Title: Protein content of microglia acutely isolated from 3-month-old control mouse brain (rows 1–294 of 5005)

Microglia, the resident immune cells of the brain, were purified from whole mouse brain by magnetic sorting with CD11b beads and analysed directly, without culture. The mice were 3-month-old wild-type or heterozygous littermates serving as controls in a study of the Cln3Δex7/8 model of juvenile Batten disease.

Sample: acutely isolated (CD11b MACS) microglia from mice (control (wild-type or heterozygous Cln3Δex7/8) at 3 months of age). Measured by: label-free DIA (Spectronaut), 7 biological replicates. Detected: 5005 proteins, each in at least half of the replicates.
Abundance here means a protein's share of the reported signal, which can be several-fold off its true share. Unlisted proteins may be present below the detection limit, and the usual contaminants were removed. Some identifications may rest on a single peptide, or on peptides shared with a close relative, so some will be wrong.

rank	symbol	description	abundance (%)	seen_in
1	Tubb4b	Tubulin beta-4B chain	1.4	7/7
2	Tuba1a	Tubulin alpha-1A chain	1.4	7/7
3	H2ac25/Hist1h2af/H2ac12/…	Histone H2A type 3	1.1	7/7
4	Actb	Actin, cytoplasmic 1	1.1	7/7
5	Gapdh	Glyceraldehyde-3-phosphate dehydrogenase	0.97	7/7
6	H1-3	Histone H1.3	0.86	7/7
7	Pfn1	Profilin-1	0.77	7/7
8	Hnrnpa2b1	Heterogeneous nuclear ribonucleoproteins A2/B1	0.77	7/7
9	Ldha	L-lactate dehydrogenase A chain	0.73	7/7
10	Ldhb	L-lactate dehydrogenase B chain	0.7	7/7
11	Slc25a5	ADP/ATP translocase 2	0.66	7/7
12	Tmsb10	Thymosin beta-10	0.63	7/7
13	H2bc7/H2bc14/H2bc3/…	Histone H2B type 1-F/J/L	0.6	7/7
14	H3-5/H3-3a	Histone H3.3C	0.57	7/7
15	Cfl1	Cofilin-1	0.54	7/7
16	Ppia	Peptidyl-prolyl cis-trans isomerase A	0.54	7/7
17	Ctsd	Cathepsin D	0.53	7/7
18	Pkm	Pyruvate kinase PKM	0.53	7/7
19	Tubb5	Tubulin beta-5 chain	0.52	7/7
20	Anxa3	Annexin A3	0.51	7/7
21	H4c1	Histone H4	0.51	7/7
22	Mbp	Myelin basic protein	0.5	7/7
23	Eef1a1	Elongation factor 1-alpha 1	0.47	7/7
24	Dpysl2	Dihydropyrimidinase-related protein 2	0.45	7/7
25	Ywhaz	14-3-3 protein zeta/delta	0.42	7/7
26	Cotl1	Coactosin-like protein	0.41	7/7
27	Plp1	Myelin proteolipid protein	0.4	7/7
28	Atp5f1a	ATP synthase F(1) complex subunit alpha, mitochondrial	0.39	7/7
29	Hsp90ab1	Heat shock protein HSP 90-beta	0.35	7/7
30	H1-4	Histone H1.4	0.35	7/7
31	Tmsb4x	Thymosin beta-4	0.35	7/7
32	Ctsb	Cathepsin B	0.34	7/7
33	Hnrnpk	Heterogeneous nuclear ribonucleoprotein K	0.34	7/7
34	Tpm3	Tropomyosin alpha-3 chain	0.33	7/7
35	Hnrnpd	Heterogeneous nuclear ribonucleoprotein D0	0.32	7/7
36	Ptma	Prothymosin alpha	0.31	7/7
37	Mdh1	Malate dehydrogenase, cytoplasmic	0.31	7/7
38	Hexb	Beta-hexosaminidase subunit beta	0.3	7/7
39	Taldo1	Transaldolase	0.3	7/7
40	Anp32a	Acidic leucine-rich nuclear phosphoprotein 32 family member A	0.28	7/7
41	Ckb	Creatine kinase B-type	0.28	7/7
42	Vdac2	Non-selective voltage-gated ion channel VDAC2	0.28	7/7
43	Pnp	Purine nucleoside phosphorylase	0.28	7/7
44	Tuba4a	Tubulin alpha-4A chain	0.28	7/7
45	Hmgb1	High mobility group protein B1	0.27	7/7
46	Fus	RNA-binding protein FUS	0.26	7/7
47	Pdia3	Protein disulfide-isomerase A3	0.26	7/7
48	Asah1	Acid ceramidase	0.25	7/7
49	Rgs10	Regulator of G-protein signaling 10	0.25	7/7
50	P2ry12	P2Y purinoceptor 12	0.24	7/7
51	Fscn1	Fascin	0.24	7/7
52	Msn	Moesin	0.24	7/7
53	Rac1	Ras-related C3 botulinum toxin substrate 1	0.24	7/7
54	Calr	Calreticulin	0.23	7/7
55	Alb	Albumin	0.23	7/7
56	Ywhab	14-3-3 protein beta/alpha	0.23	7/7
57	Spr	Sepiapterin reductase	0.22	7/7
58	Selenok	Selenoprotein K	0.22	7/7
59	Dpysl3	Dihydropyrimidinase-related protein 3	0.21	7/7
60	Coro1a	Coronin-1A	0.21	7/7
61	Prdx5	Peroxiredoxin-5, mitochondrial	0.21	7/7
62	Cap1	Adenylyl cyclase-associated protein 1	0.2	7/7
63	Ywhae	14-3-3 protein epsilon	0.2	7/7
64	Ywhah	14-3-3 protein eta	0.2	7/7
65	Akr1b1	Aldo-keto reductase family 1 member B1	0.2	7/7
66	Ptgs1	Prostaglandin G/H synthase 1	0.2	7/7
67	Eno1	Alpha-enolase	0.2	7/7
68	Ppih	Peptidyl-prolyl cis-trans isomerase H	0.19	7/7
69	Prdx1	Peroxiredoxin-1	0.19	7/7
70	Hspa8	Heat shock cognate 71 kDa protein	0.19	7/7
71	Arf1	ADP-ribosylation factor 1	0.19	7/7
72	Srsf2	Serine/arginine-rich splicing factor 2	0.19	7/7
73	Hnrnpc	Heterogeneous nuclear ribonucleoproteins C1/C2	0.19	7/7
74	Cltc	Clathrin heavy chain 1	0.19	7/7
75	Hnrnpa3	Heterogeneous nuclear ribonucleoprotein A3	0.19	7/7
76	Ctsl	Procathepsin L	0.19	7/7
77	H1-5	Histone H1.5	0.18	7/7
78	Rhoa	Transforming protein RhoA	0.18	7/7
79	Atp5f1b	ATP synthase F(1) complex catalytic subunit beta, mitochondrial	0.17	7/7
80	Wdr1	WD repeat-containing protein 1	0.17	7/7
81	Crybb1	Beta-crystallin B1	0.17	7/7
82	Ptgr3	Prostaglandin reductase-3	0.17	7/7
83	Lcp1	Plastin-2	0.17	7/7
84	Eef2	Elongation factor 2	0.17	7/7
85	Aldoa	Fructose-bisphosphate aldolase A	0.17	7/7
86	Sfn	14-3-3 protein sigma	0.16	4/7
87	Canx	Calnexin	0.16	7/7
88	Cndp2	Cytosolic non-specific dipeptidase	0.16	7/7
89	Hsp90b1	Endoplasmin	0.16	7/7
90	Gnb1	Guanine nucleotide-binding protein G(I)/G(S)/G(T) subunit beta-1	0.16	7/7
91	Lpcat2	Lysophosphatidylcholine acyltransferase 2	0.16	7/7
92	Slc25a3	Solute carrier family 25 member 3	0.16	7/7
93	H1-2	Histone H1.2	0.16	7/7
94	S100a9	Protein S100-A9	0.15	7/7
95	Mdh2	Malate dehydrogenase, mitochondrial	0.15	7/7
96	Hspa5	Endoplasmic reticulum chaperone BiP	0.15	7/7
97	Kctd12	BTB/POZ domain-containing protein KCTD12	0.15	7/7
98	Sh3bgrl3	SH3 domain-binding glutamic acid-rich-like protein 3	0.15	7/7
99	Tkt	Transketolase	0.15	7/7
100	Park7	Parkinson disease protein 7 homolog	0.14	7/7
101	Bin1	Myc box-dependent-interacting protein 1	0.14	7/7
102	Nono	Non-POU domain-containing octamer-binding protein	0.14	7/7
103	Hnrnpa0	Heterogeneous nuclear ribonucleoprotein A0	0.14	7/7
104	Abhd12	Lysophosphatidylserine lipase ABHD12	0.14	7/7
105	Tpi1	Triosephosphate isomerase	0.14	7/7
106	Pcbp2	Poly(rC)-binding protein 2	0.14	7/7
107	Mapk3	Mitogen-activated protein kinase 3	0.14	7/7
108	Capza1	F-actin-capping protein subunit alpha-1	0.14	7/7
109	Arhgdia	Rho GDP-dissociation inhibitor 1	0.14	7/7
110	Cryl1	Lambda-crystallin homolog	0.14	7/7
111	Arpc4	Actin-related protein 2/3 complex subunit 4	0.13	7/7
112	Ncl	Nucleolin	0.13	7/7
113	Ptms	Parathymosin	0.13	7/7
114	Arsb	Arylsulfatase B	0.13	7/7
115	Rdx	Radixin	0.13	7/7
116	Ddx17	Probable ATP-dependent RNA helicase DDX17	0.13	7/7
117	Clta	Clathrin light chain A	0.13	7/7
118	Vdac1	Non-selective voltage-gated ion channel VDAC1	0.13	7/7
119	Rps27a	Ubiquitin-ribosomal protein eS31 fusion protein	0.13	7/7
120	Ppt1	Palmitoyl-protein thioesterase 1	0.13	7/7
121	Hspa1b/Hspa1a	Heat shock 70 kDa protein 1B	0.13	7/7
122	Ran	GTP-binding nuclear protein Ran	0.13	7/7
123	Tubb2a	Tubulin beta-2A chain	0.13	7/7
124	Hnrnph1	Heterogeneous nuclear ribonucleoprotein H	0.13	7/7
125	Rab11b	Ras-related protein Rab-11B	0.13	7/7
126	Hnrnpu	Heterogeneous nuclear ribonucleoprotein U	0.12	7/7
127	Rps25	Small ribosomal subunit protein eS25	0.12	7/7
128	Basp1	Brain acid soluble protein 1	0.12	7/7
129	Hspe1	10 kDa heat shock protein, mitochondrial	0.12	7/7
130	Anxa5	Annexin A5	0.12	7/7
131	Hnrnpf	Heterogeneous nuclear ribonucleoprotein F	0.12	7/7
132	Gnai2	Guanine nucleotide-binding protein G(i) subunit alpha-2	0.12	7/7
133	Rcc2	Protein RCC2	0.12	7/7
134	F13a1	Coagulation factor XIII A chain	0.12	7/7
135	Rps3	Small ribosomal subunit protein uS3	0.12	7/7
136	Psme1	Proteasome activator complex subunit 1	0.11	7/7
137	Sfpq	Splicing factor, proline- and glutamine-rich	0.11	7/7
138	Capza2	F-actin-capping protein subunit alpha-2	0.11	7/7
139	Ywhag	14-3-3 protein gamma	0.11	7/7
140	Efhd2	EF-hand domain-containing protein D2	0.11	7/7
141	Vcp	Transitional endoplasmic reticulum ATPase	0.11	7/7
142	Aco2	Aconitate hydratase, mitochondrial	0.11	7/7
143	Cox5b	Cytochrome c oxidase subunit 5B, mitochondrial	0.11	7/7
144	Nme2	Nucleoside diphosphate kinase B	0.11	7/7
145	Atp1a1	Sodium/potassium-transporting ATPase subunit alpha-1	0.11	7/7
146	Tpp1	Tripeptidyl-peptidase 1	0.11	7/7
147	Apoa1	Apolipoprotein A-I	0.11	7/7
148	Rab1a	Ras-related protein Rab-1A	0.11	7/7
149	Anxa11	Annexin A11	0.11	7/7
150	Rps4x	Small ribosomal subunit protein eS4	0.11	7/7
151	Pcbp1	Poly(rC)-binding protein 1	0.11	7/7
152	Ctsz	Cathepsin Z	0.11	7/7
153	Gdi2	Rab GDP dissociation inhibitor beta	0.11	7/7
154	Srsf3	Serine/arginine-rich splicing factor 3	0.1	7/7
155	Psap	Prosaposin	0.1	7/7
156	Npm1	Nucleophosmin	0.1	7/7
157	Hnrnpab	Heterogeneous nuclear ribonucleoprotein A/B	0.1	7/7
158	Srsf1	Serine/arginine-rich splicing factor 1	0.1	7/7
159	Cox4i1	Cytochrome c oxidase subunit 4 isoform 1, mitochondrial	0.1	7/7
160	Map4	Microtubule-associated protein 4	0.1	7/7
161	Hnrnpa1	Heterogeneous nuclear ribonucleoprotein A1	0.1	7/7
162	Abcf1	ATP-binding cassette sub-family F member 1	0.1	7/7
163	Atox1	Copper transport protein ATOX1	0.099	7/7
164	Rap1b	Ras-related protein Rap-1b	0.098	7/7
165	Ddx39b	Spliceosome RNA helicase Ddx39b	0.097	7/7
166	Aif1	Allograft inflammatory factor 1	0.097	7/7
167	Khdrbs1	KH domain-containing, RNA-binding, signal transduction-associated protein 1	0.097	7/7
168	Clic1	Chloride intracellular channel protein 1	0.097	7/7
169	Nup85	Nuclear pore complex protein Nup85	0.096	7/7
170	Arpc1b	Actin-related protein 2/3 complex subunit 1B	0.096	7/7
171	Slc25a4	ADP/ATP translocase 1	0.096	7/7
172	Rpl6	Large ribosomal subunit protein eL6	0.096	7/7
173	H1-0	Histone H1.0	0.096	7/7
174	Rpl22	Large ribosomal subunit protein eL22	0.095	7/7
175	Cyfip1	Cytoplasmic FMR1-interacting protein 1	0.095	7/7
176	Cs	Citrate synthase, mitochondrial	0.095	7/7
177	St13	Hsc70-interacting protein	0.094	7/7
178	Rpl18	Large ribosomal subunit protein eL18	0.094	7/7
179	Pgk1	Phosphoglycerate kinase 1	0.094	7/7
180	Arpc3	Actin-related protein 2/3 complex subunit 3	0.092	7/7
181	Vta1	Vacuolar protein sorting-associated protein VTA1 homolog	0.092	7/7
182	Rpl7	Large ribosomal subunit protein uL30	0.092	7/7
183	Cox5a	Cytochrome c oxidase subunit 5A, mitochondrial	0.092	7/7
184	Prdx2	Peroxiredoxin-2	0.092	7/7
185	Rps28	Small ribosomal subunit protein eS28	0.092	7/7
186	Hspd1	60 kDa heat shock protein, mitochondrial	0.091	7/7
187	Hmga1	High mobility group protein HMG-I/HMG-Y	0.091	7/7
188	Bin2	Bridging integrator 2	0.09	7/7
189	Ptbp1	Polypyrimidine tract-binding protein 1	0.09	7/7
190	Pld3	5'-3' exonuclease PLD3	0.089	7/7
191	Rpl27a	Large ribosomal subunit protein uL15	0.088	7/7
192	Rab7a	Ras-related protein Rab-7a	0.088	7/7
193	Atp1b1	Sodium/potassium-transporting ATPase subunit beta-1	0.088	7/7
194	Apex1	DNA repair nuclease/redox regulator APEX1	0.088	7/7
195	Rps15a	Small ribosomal subunit protein uS8	0.088	7/7
196	Hnrnpm	Heterogeneous nuclear ribonucleoprotein M	0.087	7/7
197	Rps12	Small ribosomal subunit protein eS12	0.087	7/7
198	Cox6c	Cytochrome c oxidase subunit 6C	0.086	7/7
199	Rbmx	RNA-binding motif protein, X chromosome	0.086	7/7
200	Rab5c	Ras-related protein Rab-5C	0.086	7/7
201	Hadha	Trifunctional enzyme subunit alpha, mitochondrial	0.085	7/7
202	Pebp1	Phosphatidylethanolamine-binding protein 1	0.085	7/7
203	Rpl14	Large ribosomal subunit protein eL14	0.085	7/7
204	Rps18	Small ribosomal subunit protein uS13	0.084	7/7
205	Epb41l2	Band 4.1-like protein 2	0.084	7/7
206	Rpl7a	Large ribosomal subunit protein eL8	0.084	7/7
207	Ube2v1	Ubiquitin-conjugating enzyme E2 variant 1	0.083	7/7
208	Lgmn	Legumain	0.083	7/7
209	Pclo	Protein piccolo	0.083	4/7
210	Cyrib	CYFIP-related Rac1 interactor B	0.083	7/7
211	Glud1	Glutamate dehydrogenase 1, mitochondrial	0.082	7/7
212	Rpl13	Large ribosomal subunit protein eL13	0.081	7/7
213	Hcls1	Hematopoietic lineage cell-specific protein	0.081	7/7
214	Pdia6	Protein disulfide-isomerase A6	0.081	7/7
215	Eif5a	Eukaryotic translation initiation factor 5A-1	0.081	7/7
216	Ewsr1	RNA-binding protein EWS	0.081	7/7
217	Cox6b1	Cytochrome c oxidase subunit 6B1	0.081	7/7
218	Crmp1	Dihydropyrimidinase-related protein 1	0.079	7/7
219	Tmpo	Lamina-associated polypeptide 2, isoforms beta/delta/epsilon/gamma	0.079	7/7
220	Ppib	Peptidyl-prolyl cis-trans isomerase B	0.079	7/7
221	Coro1b	Coronin-1B	0.079	7/7
222	Cbx3	Chromobox protein homolog 3	0.079	7/7
223	Hnrnpl	Heterogeneous nuclear ribonucleoprotein L	0.079	7/7
224	Tardbp	TAR DNA-binding protein 43	0.079	7/7
225	Tppp	Tubulin polymerization-promoting protein	0.079	7/7
226	Arpc5	Actin-related protein 2/3 complex subunit 5	0.078	7/7
227	Trim28	Transcription intermediary factor 1-beta	0.078	7/7
228	Rtn4	Reticulon-4	0.078	7/7
229	Pgam1	Phosphoglycerate mutase 1	0.078	7/7
230	Dstn	Destrin	0.078	7/7
231	Actr3	Actin-related protein 3	0.078	7/7
232	Erh	Enhancer of rudimentary homolog	0.078	7/7
233	Hsp90aa1	Heat shock protein HSP 90-alpha	0.077	7/7
234	Rhog	Rho-related GTP-binding protein RhoG	0.077	7/7
235	Rab14	Ras-related protein Rab-14	0.077	7/7
236	Actr2	Actin-related protein 2	0.077	7/7
237	Idh2	Isocitrate dehydrogenase [NADP], mitochondrial	0.077	7/7
238	Khsrp	Far upstream element-binding protein 2	0.077	7/7
239	Mtco2	Cytochrome c oxidase subunit 2	0.077	7/7
240	Vapa	Vesicle-associated membrane protein-associated protein A	0.076	7/7
241	Rps13	Small ribosomal subunit protein uS15	0.076	7/7
242	Eif4a1	Eukaryotic initiation factor 4A-I	0.076	7/7
243	Rpl27	Large ribosomal subunit protein eL27	0.076	7/7
244	Rpn1	Dolichyl-diphosphooligosaccharide--protein glycosyltransferase subunit 1	0.075	7/7
245	Eef1g	Elongation factor 1-gamma	0.075	7/7
246	Sting1	Stimulator of interferon genes protein	0.075	7/7
247	Hp1bp3	Heterochromatin protein 1-binding protein 3	0.075	7/7
248	Cbr2	Carbonyl reductase [NADPH] 2	0.075	7/7
249	Rps16	Small ribosomal subunit protein uS9	0.075	7/7
250	Capzb	F-actin-capping protein subunit beta	0.075	7/7
251	Atp5mf	ATP synthase F(0) complex subunit f, mitochondrial	0.075	7/7
252	Rpl10a	Large ribosomal subunit protein uL1	0.074	7/7
253	Atp5f1d	ATP synthase F(1) complex subunit delta, mitochondrial	0.074	7/7
254	Grn	Progranulin	0.074	7/7
255	Atp5pd	ATP synthase peripheral stalk subunit d, mitochondrial	0.074	7/7
256	Lasp1	LIM and SH3 domain protein 1	0.074	7/7
257	Stx7	Syntaxin-7	0.073	7/7
258	Erp29	Endoplasmic reticulum resident protein 29	0.073	7/7
259	Psma1	Proteasome subunit alpha type-1	0.073	7/7
260	Rpl23	Large ribosomal subunit protein uL14	0.072	7/7
261	Rpl4	Large ribosomal subunit protein uL4	0.072	7/7
262	Eef1d	Elongation factor 1-delta	0.072	7/7
263	Rps2	Small ribosomal subunit protein uS5	0.072	7/7
264	Snx3	Sorting nexin-3	0.072	7/7
265	Rpl8	Large ribosomal subunit protein uL2	0.072	7/7
266	Gtf3c4	General transcription factor 3C polypeptide 4	0.072	7/7
267	Hadhb	Trifunctional enzyme subunit beta, mitochondrial	0.071	7/7
268	Rpsa	Small ribosomal subunit protein uS2	0.071	7/7
269	Snrpd2	Small nuclear ribonucleoprotein Sm D2	0.071	7/7
270	Pld4	5'-3' exonuclease PLD4	0.07	7/7
271	Rps9	Small ribosomal subunit protein uS4	0.07	7/7
272	Alox5ap	Arachidonate 5-lipoxygenase-activating protein	0.07	7/7
273	Rpl26	Large ribosomal subunit protein uL24	0.07	7/7
274	Marcks	Myristoylated alanine-rich C-kinase substrate	0.07	7/7
275	Rps7	Small ribosomal subunit protein eS7	0.069	7/7
276	Plek	Pleckstrin	0.069	7/7
277	Sub1	Activated RNA polymerase II transcriptional coactivator p15	0.069	7/7
278	Rab8a	Ras-related protein Rab-8A	0.069	7/7
279	Hint1	Adenosine 5'-monophosphoramidase HINT1	0.068	7/7
280	Wasf2	Actin-binding protein WASF2	0.068	7/7
281	Slc25a11	Mitochondrial 2-oxoglutarate/malate carrier protein	0.067	7/7
282	Ptpn6	Tyrosine-protein phosphatase non-receptor type 6	0.067	7/7
283	Rpl9	Large ribosomal subunit protein uL6	0.067	7/7
284	Rpl12	Large ribosomal subunit protein uL11	0.067	7/7
285	Pgd	6-phosphogluconate dehydrogenase, decarboxylating	0.066	7/7
286	P4hb	Protein disulfide-isomerase	0.066	7/7
287	Idh1	Isocitrate dehydrogenase [NADP] cytoplasmic	0.066	7/7
288	Sri	Sorcin	0.066	7/7
289	Akr1a1	Aldo-keto reductase family 1 member A1	0.066	7/7
290	Rrbp1	Ribosome-binding protein 1	0.065	7/7
291	Got2	Aspartate aminotransferase, mitochondrial	0.065	7/7
292	Cdc42	Cell division control protein 42 homolog	0.064	7/7
293	Rps5	Small ribosomal subunit protein uS7	0.064	7/7
294	Ndufa4	Cytochrome c oxidase subunit NDUFA4	0.064	7/7

Alongside cytoskeletal, glycolytic and nuclear proteins, lysosomal hydrolases such as cathepsin D, cathepsin B and beta-hexosaminidase B rank high, as expected for phagocytic cells. Myelin basic protein and proteolipid protein are also prominent. This probably reflects myelin debris engulfed by, or carried over with, microglia sorted from whole brain. Values are each protein's share of the total protein signal, not absolute amounts.